# HSP90AB2P (Putative heat shock protein HSP 90-beta 2) in Homo sapiens (entries 1 to 235 of 471)

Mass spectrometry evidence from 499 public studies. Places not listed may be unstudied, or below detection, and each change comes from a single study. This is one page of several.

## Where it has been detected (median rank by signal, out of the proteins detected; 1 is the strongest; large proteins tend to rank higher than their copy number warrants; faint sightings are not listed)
EGI-1 cells: rank 26 of 5800 (1 study)
OE33 cells: rank 39 of 3700 (1 study)
lymphoma cell lines: rank 69 of 9100 (1 study)
C-33 A cells: rank 32 of 1400 (1 study)
HMy2.C1R cells: rank 87 of 7700 (1 study)
SU-DIPGXIII cells: rank 51 of 2600 (1 study)
diffuse intrinsic pontine glioma cells: rank 58 of 2600 (1 study)
umbilical vein endothelial cells: rank 54 of 1900 (3 studies, 42 to 860)
SK-MEL-239 cells: rank 90 of 4700 (1 study)
IMR-32 cells: rank 79 of 3200 (1 study)
SEM cells: rank 140 of 8100 (1 study)
SiHa cells: rank 75 of 1400 (1 study)
K562 cells: rank 160 of 5500 (8 studies, middle half 78 to 330)
MIA PaCa-2 cells: rank 140 of 4200 (6 studies, 71 to 2000)
HCT-15 cells: rank 170 of 5400 (1 study)
BT40 cells: rank 160 of 4600 (1 study)
epithelial cells: rank 130 of 2900 (1 study)
MCF7-TR cells: rank 89 of 1300 (1 study)
Caki-1 cells: rank 130 of 2200 (3 studies, 110 to 480)
LM3 cells: rank 210 of 5300 (1 study)
QH cells: rank 170 of 3500 (1 study)
cardiac organoids: rank 250 of 6600 (1 study)
induced pluripotent stem cells: rank 260 of 7000 (6 studies, 110 to 740)
T-ALL cells: rank 140 of 2100 (1 study)
iPSC-derived midbrain progenitor cells: rank 270 of 6700 (1 study)
DLD-1 cells: rank 270 of 5000 (4 studies, 48 to 3300)
brain organoids (Homo sapiens with Oropouche virus): rank 280 of 5200 (1 study)
THP-1 cells: rank 240 of 3900 (7 studies, 77 to 1600)
SCaBER cells: rank 290 of 5400 (1 study)
dental pulp stem cells: rank 260 of 4400 (1 study)
MO3.13 cells: rank 170 of 1800 (4 studies, 27 to 900)
iPSC-derived endothelial cells: rank 330 of 6700 (1 study)
SK-HEP-1 cells: rank 240 of 3600 (1 study)
HCT116 cells: rank 300 of 5400 (20 studies, middle half 180 to 650)
SK-N-BE(2)-C cells: rank 280 of 4700 (1 study)
MDA-MB-415 cells: rank 270 of 4000 (1 study)
EA.hy926 cells: rank 380 of 7900 (2 studies, 130 to 620)
SCC61 cells: rank 240 of 3300 (1 study)
neural progenitor cells: rank 310 of 4900 (2 studies, 250 to 360)
HUVEC-CS cells: rank 340 of 5900 (1 study)
H1975 cells: rank 240 of 3000 (1 study)
PANC-1 cells: rank 210 of 2200 (4 studies, 71 to 470)
H4 cells: rank 320 of 5100 (1 study)
SUM159PT cells: rank 290 of 3900 (2 studies, 180 to 390)
BeWo b30 cells: rank 300 of 4000 (1 study)
colon organoids: rank 420 of 7500 (1 study)
HEK293T cells: rank 360 of 5300 (18 studies, middle half 230 to 610)
B-ALL cells: rank 210 of 1800 (1 study)
iPSC-derived macrophages: rank 360 of 5300 (3 studies, 200 to 650)
HT-1080 cells: rank 340 of 4600 (2 studies, 130 to 560)
HCC1937 cells: rank 320 of 4100 (1 study)
tonsil: rank 370 of 5000 (1 study)
HepG2 cells: rank 430 of 6700 (11 studies, middle half 210 to 1500)
KARPAS-45 cells: rank 310 of 3400 (1 study)
Huh-7 Lunet cells: rank 280 of 2700 (1 study)
SaOS-2 cells: rank 450 of 7000 (1 study)
urinary bladder: rank 300 of 3100 (2 studies, 160 to 450)
ChiPS4 cells: rank 350 of 3900 (1 study)
HCC827 cells: rank 180 of 960 (1 study)
A549-ACE2 cells (Homo sapiens with Severe acute respiratory syndrome coronavirus 2): rank 420 of 5200 (1 study)
HPAC cells: rank 280 of 2400 (1 study)
podocytes: rank 290 of 2400 (1 study)
iPSC-derived astrocytes: rank 490 of 6900 (2 studies, 490 to 500)
A549-ACE2 cells: rank 420 of 5100 (1 study)
HAP1 cells: rank 530 of 7800 (4 studies, 160 to 820)
LS174T cells: rank 370 of 3500 (1 study)
H460 cells: rank 340 of 3000 (1 study)
A431 cells: rank 500 of 6200 (2 studies, 470 to 520)
NT2-D1 cells: rank 460 of 4800 (1 study)
bone marrow: rank 290 of 1900 (1 study)
RCC4 cells: rank 530 of 6300 (1 study)
Ishikawa cells: rank 420 of 3900 (1 study)
skin organoid epidermis: rank 560 of 7100 (1 study)
primary hepatocytes: rank 430 of 3700 (2 studies, 330 to 520)
BxPC-3 cells: rank 260 of 1300 (2 studies, 86 to 430)
cortical neurons: rank 330 of 2200 (1 study)
SQ20B cells: rank 400 of 3200 (1 study)
U251 cells: rank 430 of 3600 (1 study)
soleus muscle: rank 550 of 5800 (1 study)
786-O cells: rank 320 of 1900 (2 studies, 160 to 480)
HEK293 cells: rank 490 of 4400 (22 studies, middle half 180 to 920)
iPSC-derived cardiac cells: rank 610 of 6800 (1 study)
TIG-3 cells: rank 610 of 6700 (1 study)
CCRF-CEM cells: rank 450 of 3600 (1 study)
H226 cells: rank 430 of 3100 (1 study)
RKO cells: rank 470 of 3900 (4 studies, 130 to 1000)
glioblastoma tumor: rank 430 of 3100 (1 study)
KG-1 cells: rank 620 of 6000 (1 study)
MM6 cells: rank 610 of 5900 (1 study)
T-REx-293 cells: rank 580 of 5200 (1 study)
JSQ-3 cells: rank 460 of 3300 (1 study)
OCI-AML5 cells: rank 620 of 5900 (1 study)
A375 cells: rank 620 of 5900 (6 studies, 280 to 3900)
cancer cell lines: rank 700 of 7300 (1 study)
Kasumi-1 cells: rank 640 of 5900 (1 study)
aortic smooth muscle cells: rank 610 of 5300 (1 study)
ALL-SIL cells: rank 480 of 3300 (1 study)
OE19 cells: rank 480 of 3200 (1 study)
SW620 cells: rank 420 of 2600 (2 studies, 230 to 620)
SKM-1 cells: rank 650 of 6000 (1 study)
HFF-1 cells (Homo sapiens with Monkeypox virus): rank 470 of 3000 (1 study)
HEL92.1.7 cells: rank 650 of 5800 (1 study)
CHP-212 cells: rank 370 of 1900 (1 study)
WPMY-1 cells: rank 470 of 3100 (1 study)
cultured cancer cells: rank 790 of 8300 (1 study)
SD-1 cells: rank 660 of 5700 (1 study)
OCI-AML3 cells: rank 620 of 5100 (2 studies, 140 to 1100)
HFF-1 cells: rank 550 of 4000 (3 studies, 190 to 660)
HPDE cells: rank 440 of 2500 (1 study)
AsPC-1 cells: rank 500 of 3200 (2 studies, 420 to 580)
cardiac fibroblasts: rank 510 of 3200 (2 studies, 160 to 860)
patient-derived glioblastoma cells: rank 570 of 4100 (1 study)
P12-ICHIKAWA cells: rank 520 of 3300 (1 study)
iPSC-derived midbrain dopaminergic neurons: rank 740 of 6800 (2 studies, 130 to 1300)
pancreatic cancer cells: rank 710 of 6300 (1 study)
MKL-1 cells (Homo sapiens with Merkel cell polyomavirus): rank 560 of 3900 (1 study)
EOL-1 cells: rank 700 of 5900 (1 study)
U2OS cells: rank 600 of 4200 (8 studies, middle half 390 to 860)
3D intestinal model: rank 300 of 1100 (1 study)
HepaRG cells: rank 440 of 2200 (2 studies, 420 to 450)
NB4 cells: rank 720 of 6000 (1 study)
iPSC-derived neural stem cells (Homo sapiens with Dengue virus): rank 360 of 1500 (1 study)
MCF10A cells: rank 800 of 7200 (3 studies, 780 to 4100)
OCI-AML2 cells: rank 740 of 6100 (1 study)
Huh7 cells (Homo sapiens with Poliovirus): rank 400 of 1800 (1 study)
SK-N-SH cells (Homo sapiens with West Nile virus): rank 540 of 3200 (1 study)
PEER cells: rank 560 of 3400 (1 study)
ML-2 cells: rank 730 of 5800 (1 study)
embryoid bodies: rank 940 of 9500 (1 study)
melanoma cells: rank 830 of 7400 (1 study)
MOLT-16 cells: rank 570 of 3400 (1 study)
ECRF24 cells: rank 560 of 3300 (1 study)
lentoid bodies: rank 920 of 8700 (1 study)
HSB-2 cells: rank 570 of 3300 (1 study)
mammary epithelial and breast cancer cell lines: rank 650 of 4300 (1 study)
H4 neuroglioma cells: rank 590 of 3500 (1 study)
MDA-MB-231 cells: rank 640 of 4100 (14 studies, middle half 270 to 850)
PeTa cells: rank 610 of 3700 (1 study)
microglia: rank 860 of 7200 (1 study)
HaCaT cells: rank 360 of 1300 (4 studies, 130 to 600)
spleen: rank 580 of 3200 (1 study)
LOUCY cells: rank 610 of 3600 (1 study)
right atrial appendage: rank 640 of 3900 (1 study)
PL45 cells: rank 510 of 2500 (1 study)
A-498 cells: rank 580 of 3300 (1 study)
ACHN cells: rank 600 of 3400 (1 study)
RPTEC/TERT1 cells: rank 590 of 3300 (2 studies, 550 to 640)
U-87 MG cells: rank 890 of 7400 (3 studies, 300 to 1500)
SK-N-SH cells (Homo sapiens with Japanese encephalitis virus): rank 590 of 3200 (1 study)
PANC-1 and stellate cell co-culture: rank 490 of 2200 (1 study)
HCC38 cells: rank 320 of 960 (1 study)
OVCAR-3 cells: rank 810 of 6000 (2 studies, 530 to 1100)
A549 cells (Homo sapiens with Influenza B virus): rank 770 of 5300 (1 study)
Caki-2 cells: rank 480 of 2100 (2 studies, 280 to 690)
SK-N-SH cells: rank 610 of 3300 (1 study)
iPSC-derived neural stem cells: rank 410 of 1500 (1 study)
hepatic progenitor cells: rank 630 of 3400 (1 study)
Huh7 cells (Homo sapiens with Zika virus): rank 460 of 1800 (1 study)
RPE1 cells: rank 710 of 4200 (2 studies, 260 to 1200)
epidermal keratinocytes: rank 590 of 2900 (3 studies, 170 to 1700)
trophectoderm-like cells: rank 1000 of 8600 (1 study)
ME-1 cells: rank 830 of 5800 (1 study)
cardiac microtissues: rank 580 of 2800 (1 study)
NCI-H2030 cells: rank 890 of 6500 (2 studies, 150 to 1600)
PLB-985 cells: rank 850 of 5900 (1 study)
MDA-MB-468 cells: rank 670 of 3600 (2 studies, 610 to 740)
SET-2 cells: rank 860 of 5900 (1 study)
HPAF-II cells: rank 540 of 2300 (2 studies, 520 to 560)
3D intestinal model (Homo sapiens with Entamoeba histolytica): rank 400 of 1200 (1 study)
SIG-M5 cells: rank 870 of 5800 (1 study)
Ewing sarcoma cells: rank 980 of 7300 (1 study)
RS4;11 cells: rank 870 of 5800 (1 study)
MCF7 cells: rank 700 of 3700 (17 studies, middle half 460 to 820)
peripheral blood leukocytes: rank 750 of 4100 (1 study)
RD cells: rank 840 of 5100 (1 study)
SW480 cells: rank 850 of 5200 (5 studies, 150 to 1500)
bone marrow stromal stem cells: rank 720 of 3700 (1 study)
myotubes: rank 580 of 2300 (2 studies, 440 to 720)
SW48 cells: rank 700 of 3400 (1 study)
PC-3 cells: rank 1000 of 7200 (4 studies, 600 to 3900)
HPB-ALL cells: rank 690 of 3200 (1 study)
KG-1a cells: rank 940 of 6000 (1 study)
myoblasts: rank 630 of 2700 (2 studies, 420 to 850)
cerebral organoids: rank 910 of 5400 (4 studies, 270 to 1600)
meningioma: rank 580 of 2100 (1 study)
iPSC-derived dopaminergic neurons: rank 1200 of 8800 (1 study)
semen: rank 450 of 1300 (2 studies, 450 to 460)
UT-7 cells: rank 980 of 5900 (1 study)
U937 cells: rank 980 of 5800 (3 studies, 880 to 4100)
Huh7 cells (Homo sapiens with Dengue virus): rank 560 of 1800 (1 study)
C3A cells: rank 770 of 3400 (1 study)
H9 embryonic stem cells: rank 880 of 4600 (1 study)
motor cortex: rank 720 of 3000 (1 study)
CD8+ T cells: rank 600 of 2100 (2 studies, 480 to 720)
SUP-T1 cells: rank 730 of 3100 (1 study)
amygdala: rank 540 of 1700 (1 study)
differentiated SH-SY5Y cells: rank 480 of 1300 (1 study)
Mono-Mac-6 cells: rank 1000 of 6000 (1 study)
SUIT-2 cells: rank 660 of 2500 (1 study)
SH-SY5Y cells: rank 1100 of 7000 (7 studies, 120 to 3400)
seminal plasma: rank 370 of 780 (1 study)
hepatocyte-like cells: rank 770 of 3300 (1 study)
NCH82 cells: rank 690 of 2600 (1 study)
heart: rank 760 of 3100 (2 studies)
neuroblastoma cells: rank 840 of 3800 (1 study)
Hs 766T cells: rank 720 of 2700 (1 study)
293T cells: rank 790 of 3200 (1 study)
high-grade glioma: rank 820 of 3500 (2 studies, 570 to 1100)
stem cell-derived cerebral organoids: rank 1100 of 5600 (1 study)
skeletal muscle myotubes: rank 850 of 3600 (1 study)
KMS-34 cells: rank 990 of 4700 (1 study)
A549 cells: rank 1100 of 5300 (8 studies, middle half 570 to 2300)
memory T cells: rank 1100 of 5500 (1 study)
WaGa cells (Homo sapiens with Merkel cell polyomavirus): rank 950 of 4200 (1 study)
iPSC-derived neural stem cells (Homo sapiens with Zika virus): rank 570 of 1500 (1 study)
left ventricle: rank 970 of 4300 (3 studies, 910 to 1000)
BE(2)-C cells: rank 1300 of 7400 (1 study)
CFPAC-1 cells: rank 710 of 2300 (1 study)
PL-21 cells: rank 1100 of 5700 (1 study)
air-liquid interface bronchial epithelial cultures (Homo sapiens with Rhinovirus C): rank 660 of 1900 (1 study)
Huh7 cells: rank 780 of 2700 (4 studies, 270 to 5400)
pancreatic ductal adenocarcinoma xenograft (Homo sapiens with Mus musculus): rank 800 of 2800 (1 study)
HL-60 cells: rank 1100 of 5500 (2 studies, 750 to 1500)
RPMI 8226 cells: rank 1100 of 4900 (1 study)
chronic lymphocytic leukemia cells: rank 840 of 3000 (1 study)
naive T cells: rank 1200 of 5400 (1 study)
breast tumor: rank 920 of 3500 (4 studies, 680 to 1300)
KM12 cells: rank 1300 of 6700 (1 study)
Capan-2 cells: rank 770 of 2400 (1 study)
carotid atherosclerotic plaque: rank 1100 of 4400 (1 study)
Jurkat cells: rank 1200 of 5600 (7 studies, 110 to 3100)
platelets: rank 910 of 3100 (2 studies, 680 to 1100)
22Rv1 cells: rank 1300 of 6000 (3 studies, 120 to 3700)
A549 cells (Homo sapiens with Influenza A virus): rank 1400 of 7300 (2 studies, 600 to 2200)
peripheral blood leukemia cells: rank 1200 of 5600 (2 studies, 1200 to 1300)